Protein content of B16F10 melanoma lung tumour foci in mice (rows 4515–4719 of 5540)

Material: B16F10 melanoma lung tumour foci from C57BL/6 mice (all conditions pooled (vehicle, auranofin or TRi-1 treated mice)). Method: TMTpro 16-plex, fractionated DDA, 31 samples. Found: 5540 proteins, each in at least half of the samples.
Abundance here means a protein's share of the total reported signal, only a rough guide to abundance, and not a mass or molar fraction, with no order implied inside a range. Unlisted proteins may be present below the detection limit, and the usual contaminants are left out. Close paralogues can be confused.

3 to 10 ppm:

| Gene | Protein id | Protein |
| --- | --- | --- |
| Abcg1 | Q64343 | ATP-binding cassette sub-family G member 1 |
| Actr5 | Q80US4 | Actin-related protein 5 |
| Acy3 | Q91XE4 | N-acyl-aromatic-L-amino acid amidohydrolase (carboxylate-forming) |
| Ada | P03958 | Adenosine deaminase |
| Adck1 | Q9D0L4 | AarF domain-containing protein kinase 1 |
| Adnp | Q9Z103 | Activity-dependent neuroprotector homeobox protein |
| Agap1 | Q8BXK8 | Arf-GAP with GTPase, ANK repeat and PH domain-containing protein 1 |
| Akap1 | O08715 | A-kinase anchor protein 1, mitochondrial |
| Akap8l | Q9R0L7 | A-kinase anchor protein 8-like |
| Ankmy2 | Q3TPE9 | Ankyrin repeat and MYND domain-containing protein 2 |
| Ano10 | Q8BH79 | Anoctamin-10 |
| Aoc3 | O70423 | Amine oxidase [copper-containing] 3 |
| Aplp2 | Q06335 | Amyloid beta precursor like protein 2 |
| Apobr | Q8VBT6 | Apolipoprotein B receptor |
| Arfgef3 | Q3UGY8 | Brefeldin A-inhibited guanine nucleotide-exchange protein 3 |
| Arhgef17 | Q80U35 | Rho guanine nucleotide exchange factor 17 |
| Armh3 | Q6PD19 | Armadillo-like helical domain-containing protein 3 |
| Arsg | Q3TYD4 | Arylsulfatase G |
| Atg5 | Q99J83 | Autophagy protein 5 |
| Atp1a2 | Q6PIE5 | Sodium/potassium-transporting ATPase subunit alpha-2 |
| Atp6ap2 | Q9CYN9 | Renin receptor |
| B3galt6 | Q91Z92 | Beta-1,3-galactosyltransferase 6 |
| Bach1 | P97302 | Transcription regulator protein BACH1 |
| Bckdhb | Q6P3A8 | 2-oxoisovalerate dehydrogenase subunit beta, mitochondrial |
| Cacna2d1 | O08532 | Voltage-dependent calcium channel subunit alpha-2/delta-1 |
| Carnmt1 | Q80UY1 | Carnosine N-methyltransferase |
| Ccz1 | Q8C1Y8 | Vacuolar fusion protein CCZ1 homolog |
| Cfd | P03953 | Complement factor D |
| Chd1 | P40201 | Chromodomain-helicase-DNA-binding protein 1 |
| Chi3l1 | Q61362 | Chitinase-3-like protein 1 |
| Cldn5 | O54942 | Claudin-5 |
| Cln5 | Q3UMW8 | Bis(monoacylglycero)phosphate synthase CLN5 |
| Clp1 | Q99LI9 | Polyribonucleotide 5'-hydroxyl-kinase Clp1 |
| Cmtm3 | Q99LJ5 | CKLF-like MARVEL transmembrane domain-containing protein 3 |
| Cnn1 | Q08091 | Calponin-1 |
| Cog4 | Q8R1U1 | Conserved oligomeric Golgi complex subunit 4 |
| Coro2a | Q8C0P5 | Coronin-2A |
| Cpb2 | Q9JHH6 | Carboxypeptidase B2 |
| Crtc3 | Q91X84 | CREB-regulated transcription coactivator 3 |
| Cstf1 | Q99LC2 | Cleavage stimulation factor subunit 1 |
| Ctbs | Q8R242 | Di-N-acetylchitobiase |
| Cyth1 | Q9QX11 | Cytohesin-1 |
| Ddr2 | Q62371 | Discoidin domain-containing receptor 2 |
| Ddx20 | Q9JJY4 | Probable ATP-dependent RNA helicase DDX20 |
| Dgke | Q9R1C6 | Diacylglycerol kinase epsilon |
| Dhx57 | Q6P5D3 | Putative ATP-dependent RNA helicase DHX57 |
| Dmap1 | Q9JI44 | DNA methyltransferase 1-associated protein 1 |
| Dnaja4 | Q9JMC3 | DnaJ homolog subfamily A member 4 |
| Egfl7 | Q9QXT5 | Epidermal growth factor-like protein 7 |
| Egln1 | Q91YE3 | Egl nine homolog 1 |
| Erlec1 | Q8VEH8 | Endoplasmic reticulum lectin 1 |
| Fabp7 | P51880 | Fatty acid-binding protein, brain |
| Fbn2 | Q61555 | Fibrillin-2 |
| Fbxw11/Btrc | Q5SRY7 | F-box/WD repeat-containing protein 11 |
| Fbxw8 | Q8BIA4 | F-box/WD repeat-containing protein 8 |
| Fgd4 | Q91ZT5 | FYVE, RhoGEF and PH domain-containing protein 4 |
| Foxp1 | P58462 | Forkhead box protein P1 |
| Frg1 | P97376 | Protein FRG1 |
| Fstl1 | Q62356 | Follistatin-related protein 1 |
| Gatc | Q8CBY0 | Glutamyl-tRNA(Gln) amidotransferase subunit C, mitochondrial |
| Gdap2 | Q9DBL2 | Ganglioside-induced differentiation-associated protein 2 |
| Gga3 | Q8BMI3 | ADP-ribosylation factor-binding protein GGA3 |
| Gigyf1 | Q99MR1 | GRB10-interacting GYF protein 1 |
| Gnpat | P98192 | Dihydroxyacetone phosphate acyltransferase |
| Golm2 | Q6P2L7 | Protein GOLM2 |
| Gosr1 | O88630 | Golgi SNAP receptor complex member 1 |
| H2ac21 | Q64522 | Histone H2A type 2-B |
| Hmga2 | P52927 | High mobility group protein HMGI-C |
| Hps6 | Q8BLY7 | BLOC-2 complex member HPS6 |
| Hsdl1 | Q8BTX9 | Inactive hydroxysteroid dehydrogenase-like protein 1 |
| Ifitm2 | Q99J93 | Interferon-induced transmembrane protein 2 |
| Ints15 | Q8BGA7 | Integrator complex subunit 15 |
| Ints6 | Q6PCM2 | Integrator complex subunit 6 |
| Ints9 | Q8K114 | Integrator complex subunit 9 |
| Kif21a | Q9QXL2 | Kinesin-like protein KIF21A |
| Kifc1 | Q9QWT9 | Kinesin-like protein KIFC1 |
| Kit | P05532 | Mast/stem cell growth factor receptor Kit |
| Klhl22 | Q99JN2 | Kelch-like protein 22 |
| Larp7 | Q05CL8 | La-related protein 7 |
| Lars2 | Q8VDC0 | Probable leucine--tRNA ligase, mitochondrial |
| Lck | P06240 | Proto-oncogene tyrosine-protein kinase LCK |
| Lcn2 | P11672 | Neutrophil gelatinase-associated lipocalin |
| Ldlrap1 | Q8C142 | Low density lipoprotein receptor adapter protein 1 |
| Lemd3 | Q9WU40 | Inner nuclear membrane protein Man1 |
| Lpin1 | Q91ZP3 | Phosphatidate phosphatase LPIN1 |
| Ltv1 | Q6NSQ7 | Protein LTV1 homolog |
| Lyz1 | P17897 | Lysozyme C-1 |
| Macrod1 | Q922B1 | ADP-ribose glycohydrolase MACROD1 |
| Map6 | Q7TSJ2 | Microtubule-associated protein 6 |
| Mapk12 | O08911 | Mitogen-activated protein kinase 12 |
| Mcl1 | P97287 | Induced myeloid leukemia cell differentiation protein Mcl-1 homolog |
| Med23 | Q80YQ2 | Mediator of RNA polymerase II transcription subunit 23 |
| Med30 | Q9CQI9 | Mediator of RNA polymerase II transcription subunit 30 |
| Mical2 | Q8BML1 | [F-actin]-monooxygenase MICAL2 |
| Micu1 | Q8VCX5 | Calcium uptake protein 1, mitochondrial |
| Mink1 | Q9JM52 | Misshapen-like kinase 1 |
| Mios | Q8VE19 | GATOR2 complex protein MIOS |
| Mlh1 | Q9JK91 | DNA mismatch repair protein Mlh1 |
| Mrpl54 | Q9CPW3 | Large ribosomal subunit protein mL54 |
| Mrps26 | Q80ZS3 | Small ribosomal subunit protein mS26 |
| Mtfp1 | Q9CRB8 | Mitochondrial fission process protein 1 |
| Mtmr12 | Q80TA6 | Myotubularin-related protein 12 |
| Mtmr9 | Q9Z2D0 | Myotubularin-related protein 9 |
| Mtss2 | Q6P9S0 | Protein MTSS 2 |
| Nadk | P58058 | NAD kinase |
| Nedd1 | P33215 | Protein NEDD1 |
| Nfyb | P63139 | Nuclear transcription factor Y subunit beta |
| Nhlrc3 | Q8CCH2 | NHL repeat-containing protein 3 |
| Nme4 | Q9WV84 | Nucleoside diphosphate kinase, mitochondrial |
| Nme7 | Q9QXL8 | Nucleoside diphosphate kinase homolog 7 |
| Nob1 | Q8BW10 | RNA-binding protein NOB1 |
| Ntpcr | Q9CQA9 | Cancer-related nucleoside-triphosphatase homolog |
| Nup43 | P59235 | Nucleoporin Nup43 |
| Otud7b | B2RUR8 | OTU domain-containing protein 7B |
| P01672 | P01672 | Ig kappa chain V-III region PC 7940 |
| Palmd | Q9JHU2 | Palmdelphin |
| Papln | Q9EPX2 | Papilin |
| Patl1 | Q3TC46 | Protein PAT1 homolog 1 |
| Pcnp | Q6P8I4 | PEST proteolytic signal-containing nuclear protein |
| Pde4d | Q01063 | 3',5'-cyclic-AMP phosphodiesterase 4D |
| Pde7b | Q9QXQ1 | 3',5'-cyclic-AMP phosphodiesterase 7B |
| Pdpk1 | Q9Z2A0 | 3-phosphoinositide-dependent protein kinase 1 |
| Pik3c3 | Q6PF93 | Phosphatidylinositol 3-kinase catalytic subunit type 3 |
| Plcb1 | Q9Z1B3 | 1-phosphatidylinositol 4,5-bisphosphate phosphodiesterase beta-1 |
| Pmf1 | Q9CPV5 | Polyamine-modulated factor 1 |
| Ppcs | Q8VDG5 | Phosphopantothenate--cysteine ligase |
| Ppfia3 | P60469 | Liprin-alpha-3 |
| Ppie | Q9QZH3 | Peptidyl-prolyl cis-trans isomerase E |
| Ppp1r10 | Q80W00 | Serine/threonine-protein phosphatase 1 regulatory subunit 10 |
| Ppp4r3b | Q922R5 | Serine/threonine-protein phosphatase 4 regulatory subunit 3B |
| Prpf38a | Q4FK66 | Pre-mRNA-splicing factor 38A |
| Prr12 | E9PYL2 | Proline-rich protein 12 |
| Ptprk | P35822 | Receptor-type tyrosine-protein phosphatase kappa |
| Qtrt1 | Q9JMA2 | Queuine tRNA-ribosyltransferase catalytic subunit 1 |
| Rab27b | Q99P58 | Ras-related protein Rab-27B |
| Ralbp1 | Q62172 | RalA-binding protein 1 |
| Rap2a | Q80ZJ1 | Ras-related protein Rap-2a |
| Rasa4 | Q6PFQ7 | Ras GTPase-activating protein 4 |
| Rasal3 | Q8C2K5 | RAS protein activator like-3 |
| Rbck1 | Q9WUB0 | RanBP-type and C3HC4-type zinc finger-containing protein 1 |
| Reck | Q9Z0J1 | Reversion-inducing cysteine-rich protein with Kazal motifs |
| Rgl3 | Q3UYI5 | Ral guanine nucleotide dissociation stimulator-like 3 |
| Rhot1 | Q8BG51 | Mitochondrial Rho GTPase 1 |
| Rhot2 | Q8JZN7 | Mitochondrial Rho GTPase 2 |
| Rictor | Q6QI06 | Rapamycin-insensitive companion of mTOR |
| Sap130 | Q8BIH0 | Histone deacetylase complex subunit SAP130 |
| Scaf4 | Q7TSH6 | SR-related and CTD-associated factor 4 |
| Sco2 | Q8VCL2 | Protein SCO2 homolog, mitochondrial |
| Sdhd | Q9CXV1 | Succinate dehydrogenase [ubiquinone] cytochrome b small subunit, mitochondrial |
| Sepsecs | Q6P6M7 | O-phosphoseryl-tRNA(Sec) selenium transferase |
| Serpine2 | Q07235 | Glia-derived nexin |
| Sft2d2 | Q8VD57 | Vesicle transport protein SFT2B |
| Sh3bp4 | Q921I6 | SH3 domain-binding protein 4 |
| Slain2 | Q8CI08 | SLAIN motif-containing protein 2 |
| Slc16a3 | P57787 | Monocarboxylate transporter 4 |
| Slc36a1 | Q8K4D3 | Proton-coupled amino acid transporter 1 |
| Slc7a1 | Q09143 | High affinity cationic amino acid transporter 1 |
| Snx14 | Q8BHY8 | Sorting nexin-14 |
| Sp1 | O89090 | Transcription factor Sp1 |
| Spag7 | Q7TNE3 | Sperm-associated antigen 7 |
| Spg11 | Q3UHA3 | Spatacsin |
| Spock2 | Q9ER58 | Testican-2 |
| Srp14 | P16254 | Signal recognition particle 14 kDa protein |
| Srp19 | Q9D7A6 | Signal recognition particle 19 kDa protein |
| St3gal1 | P54751 | CMP-N-acetylneuraminate-beta-galactosamide-alpha-2,3-sialyltransferase 1 |
| Stxbp5 | Q8K400 | Syntaxin-binding protein 5 |
| Surf1 | P09925 | Surfeit locus protein 1 |
| Swi5 | Q8K3D3 | DNA repair protein SWI5 homolog |
| Taf2 | Q8C176 | Transcription initiation factor TFIID subunit 2 |
| Tbc1d4 | Q8BYJ6 | TBC1 domain family member 4 |
| Tbx2/Tbx3 | Q60707 | T-box transcription factor TBX2 |
| Tlr3 | Q99MB1 | Toll-like receptor 3 |
| Tmem106b | Q80X71 | Transmembrane protein 106B |
| Tmem135 | Q9CYV5 | Transmembrane protein 135 |
| Tnfaip8 | Q921Z5 | Tumor necrosis factor alpha-induced protein 8 |
| Tnpo2 | Q99LG2 | Transportin-2 |
| Tox4/Tox3 | Q8BU11 | TOX high mobility group box family member 4 |
| Tp53bp1 | P70399 | TP53-binding protein 1 |
| Trappc9 | Q3U0M1 | Trafficking protein particle complex subunit 9 |
| Trim16 | Q99PP9 | Tripartite motif-containing protein 16 |
| Trip4 | Q9QXN3 | Activating signal cointegrator 1 |
| Ttc5 | Q99LG4 | Tetratricopeptide repeat protein 5 |
| Tubgcp2 | Q921G8 | Gamma-tubulin complex component 2 |
| Tut1 | Q8R3F9 | Speckle targeted PIP5K1A-regulated poly(A) polymerase |
| Tut4 | B2RX14 | Terminal uridylyltransferase 4 |
| Ubash3b | Q8BGG7 | Ubiquitin-associated and SH3 domain-containing protein B |
| Ubr7 | Q8BU04 | Putative E3 ubiquitin-protein ligase UBR7 |
| Ubxn2b | Q0KL01 | UBX domain-containing protein 2B |
| Uchl1 | Q9R0P9 | Ubiquitin carboxyl-terminal hydrolase isozyme L1 |
| Usf1 | Q61069 | Upstream stimulatory factor 1 |
| Usf2 | Q64705 | Upstream stimulatory factor 2 |
| Usp16 | Q99LG0 | Ubiquitin carboxyl-terminal hydrolase 16 |
| Utp14a | Q640M1 | U3 small nucleolar RNA-associated protein 14 homolog A |
| Utp15 | Q8C7V3 | U3 small nucleolar RNA-associated protein 15 homolog |
| Vmp1 | Q99KU0 | Vacuole membrane protein 1 |
| Vps26c | O35075 | Vacuolar protein sorting-associated protein 26C |
| Wdr41 | Q3UDP0 | WD repeat-containing protein 41 |
| Wdr55 | Q9CX97 | WD repeat-containing protein 55 |
| Wdr7 | Q920I9 | WD repeat-containing protein 7 |
| Wdr73 | Q9CWR1 | Integrator complex assembly factor WDR73 |
| Xiap | Q60989 | E3 ubiquitin-protein ligase XIAP |
| Xpo6 | Q924Z6 | Exportin-6 |
| Zbtb7a | O88939 | Zinc finger and BTB domain-containing protein 7A |
| Zdhhc13 | Q9CWU2 | Palmitoyltransferase ZDHHC13 |
| Zyg11b | Q3UFS0 | Protein zyg-11 homolog B |